**Phospholipid phosphatase-related protein type 4 (Plppr4), Mus musculus**

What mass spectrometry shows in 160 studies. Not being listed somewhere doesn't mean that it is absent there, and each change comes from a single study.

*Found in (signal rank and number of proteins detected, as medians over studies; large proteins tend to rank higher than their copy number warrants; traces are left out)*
• cultured hippocampal neurons; no. 600 of 4400 (1 study)
• primary neurons; no. 770 of 5000 (2 studies, 460 to 1100)
• dentate gyrus; no. 710 of 3800 (2 studies, 440 to 970)
• mixed forebrain culture; no. 770 of 3300 (1 study)
• hippocampal neurons; no. 1300 of 7300 (2 studies, 1100 to 1600)
• hippocampus; no. 1100 of 4200 (43 studies, middle half 740 to 1300)
• prefrontal cortex; no. 1300 of 5600 (4 studies, 910 to 1600)
• striatum; no. 1300 of 5200 (8 studies, middle half 960 to 1700)
• frontal cortex; no. 1500 of 5400 (2 studies, 1200 to 1700)
• cortex; no. 1500 of 5400 (2 studies, 1300 to 1600)
• cerebral cortex; no. 1400 of 5000 (13 studies, middle half 1300 to 1600)
• cortico-hippocampal neurons; no. 1300 of 3800 (1 study)
• medial prefrontal cortex; no. 1100 of 2400 (1 study)
• brain; no. 1600 of 5300 (41 studies, middle half 1200 to 2200)
• caudate putamen; no. 910 of 1500 (1 study)
• corpus callosum; no. 1900 of 5100 (2 studies, 1800 to 2000)
• forebrain; no. 1200 of 1800 (1 study)
• cortical neurons; no. 2000 of 5400 (6 studies, 1100 to 2400)
• MIN6 cells; no. 2600 of 8300 (1 study)
• nucleus accumbens; no. 1300 of 1900 (3 studies, 920 to 2000)
• olfactory bulb; no. 1800 of 3600 (3 studies, 730 to 1900)
• retina; no. 2500 of 6700 (4 studies, 2200 to 4000)
• forebrain excitatory neurons; no. 2200 of 4700 (1 study)
• dentate gyrus granule cell layer; no. 2000 of 3700 (1 study)
• hippocampal CA pyramidal cell layer; no. 2100 of 3800 (1 study)
• thalamus; no. 3200 of 8800 (1 study)
• hypothalamus; no. 3200 of 6700 (4 studies, 2100 to 3500)
• kidney; no. 4100 of 11000 (1 study)
• cerebellum; no. 3400 of 6600 (5 studies, 2200 to 3600)
• hippocampal graft (Homo sapiens with Mus musculus); no. 3800 of 7600 (1 study)
• spinal cord; no. 4300 of 6900 (1 study)
• forearm bone; no. 4200 of 6400 (1 study)

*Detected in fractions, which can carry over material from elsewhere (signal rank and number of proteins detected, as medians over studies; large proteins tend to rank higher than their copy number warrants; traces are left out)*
• hippocampus, FACS-sorted mossy fiber synaptosomes; no. 330 of 2400 (1 study)
• forebrain, integral membranes; no. 300 of 1900 (1 study)
• hippocampus, synaptic membranes; no. 380 of 2900 (1 study)
• brain, extracellular vesicles; no. 440 of 3700 (1 study)
• brain, synaptoneurosomes; no. 480 of 4300 (1 study)
• frontal cortex, synaptosomes; no. 410 of 3000 (1 study)
• hippocampus, synaptosomes; no. 650 of 4800 (5 studies, 440 to 1000)
• brain, membranes; no. 590 of 3900 (3 studies, 380 to 710)
• cerebral cortex, synaptoneurosomes; no. 920 of 8600 (1 study)
• prefrontal cortex, synaptic membranes; no. 600 of 3100 (1 study)
• hippocampus, P2 membrane fraction; no. 600 of 2900 (1 study)
• striatum, synaptic membranes; no. 610 of 3000 (1 study)
• cortical neuron neurites, neurites; no. 970 of 4500 (1 study)
• cerebral cortex, synaptosomes; no. 1200 of 6400 (2 studies, 610 to 1800)
• cortical neuron soma, soma; no. 1200 of 5800 (1 study)
• striatum, synaptosomes; no. 2000 of 7800 (1 study)
• hippocampus, cytosol; no. 2300 of 7800 (1 study)

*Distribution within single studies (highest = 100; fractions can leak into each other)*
• brain 100, liver 9, kidney 9
• hippocampus 100, cerebral cortex 69, cerebellum 22
• brain 100, liver 25, kidney 22
• hippocampus 100, frontal cortex 61, olfactory bulb 53, septum 41, down to tectum 17

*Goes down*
• Lamp2a knockout vs wild type, in cortex and hippocampus of mouse brain: 1.6x (n=3)

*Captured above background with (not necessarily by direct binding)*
• astrocyte TurboID endfoot pull-down vs tdTomato control pull-down, both LPS-injected, in streptavidin pull-downs of biotinylated proteins from isolated cortical blood vessels of adult mice with astrocyte-specific AAV expression: quantified only in TurboID LPS (n=3)
• Nb381-DBF (GRID2-targeted) vs MBF-COOH photosensitizer, in biotin-labeled proteins enriched from mouse cerebellum after in vivo photo-proximity labeling with labeling reagent 2: 2x (n=2)
• PSD95 turboID vs cytosolic turboID, in streptavidin pull-downs of biotinylated proteins from mouse cortical neurons: 3.1x (n=2)
• PSD95 turboID vs no turboID, in streptavidin pull-downs of biotinylated proteins from mouse cortical neurons: 4.9x (n=2)
• Myc-BirA*-TRIM9 deltaRING pull-down vs Myc-BirA* alone, in streptavidin pull-downs of biotinylated proteins from cultured mouse embryonic cortical neurons: 7.6x (n=2)
• PSD95 BioID pull-down vs luciferase BioID control, in BioID streptavidin pull-downs from cultured mouse cortical neurons: 2.6x (n=3)
• PSD95 intrabody-TurboID vs control TurboID, wild-type mice, 1 month, in biotinylated proteins captured from hippocampal CA1 pyramidal neurons of mice: 3.6x (n=4)
• PSD95 intrabody-TurboID vs control TurboID, AppNL-G-F mice, 1 month, in biotinylated proteins captured from hippocampal CA1 pyramidal neurons of mice: 3.3x (n=4)
• PSD95 intrabody-TurboID vs control TurboID, wild-type mice, 6 months, in biotinylated proteins captured from hippocampal CA1 pyramidal neurons of mice: 4.5x (n=4)
• PSD95 intrabody-TurboID vs control TurboID, AppNL-G-F mice, 6 months, in biotinylated proteins captured from hippocampal CA1 pyramidal neurons of mice: 3.7x (n=4); this study has 3 more such comparisons
• PSD-targeted TurboID vs no TurboID, in streptavidin pull-downs from somatosensory cortex of Tlx3-Cre mice (layer 5 IT neurons): 11x (n=2)
• PSD-targeted TurboID vs cytoplasmic TurboID, in streptavidin pull-downs from somatosensory cortex of Tlx3-Cre mice (layer 5 IT neurons): 4x (n=3)
• PSD-targeted TurboID vs no TurboID, in streptavidin pull-downs from somatosensory cortex of Sim1-Cre mice (layer 5 PT neurons): 7.5x (n=2)
• PSD-targeted TurboID vs cytoplasmic TurboID, in streptavidin pull-downs from somatosensory cortex of Sim1-Cre mice (layer 5 PT neurons): 3x (n=3)

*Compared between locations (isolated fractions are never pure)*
• brain capillary fraction vs whole brain lysate, in Mus musculus: 8.9x lower (n=4)
• isolated brain endothelial cells vs full brain tissue, in Mus musculus: 42x lower (n=4)
• cerebellum vs hippocampus, males, in Mus musculus synaptic membranes: 5.3x lower (n=4)
• cerebellum vs frontal cortex, in Mus musculus: 3.3x lower (n=8)
• hippocampus vs cerebral cortex, in Mus musculus: 1.8x higher (n=16)
• kidney vs brain, in Mus musculus: 12x lower (n=2)
• kidney vs brain, in Mus musculus: 4.6x lower (n=2)
• liver vs brain, in Mus musculus: 12x lower (n=2)
• liver vs brain, in Mus musculus: 4x lower (n=2)

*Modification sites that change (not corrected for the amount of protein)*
• S549 phosphorylation (Q7TME0): TrkC D240A;D242A knock-in vs wild type, in cortex of 4-6 week-old mice: 1.5x lower (n=4)
• S608 phosphorylation (Q7TME0): TrkC D240A;D242A knock-in vs wild type, in cortex of 4-6 week-old mice: 1.4x higher (n=4)